## Pseudomonas putida dctP (TRAP dicarboxylate transporter, DctP subunit)

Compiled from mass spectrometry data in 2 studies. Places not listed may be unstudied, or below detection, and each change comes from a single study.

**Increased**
Pseudomonas putida KT2440 cells | 0.5 uM PQQ vs DMSO, start-phase culture | 2x (n=4)
Pseudomonas putida KT2440 cells | 50 uM PQQ vs DMSO, start-phase culture | 1.7x (n=4)

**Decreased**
engineered Pseudomonas putida KT2440 strain grown in M9 minimal medium | L-malate added to D-alanine vs D-alanine alone | quantified only in alanine (n=3)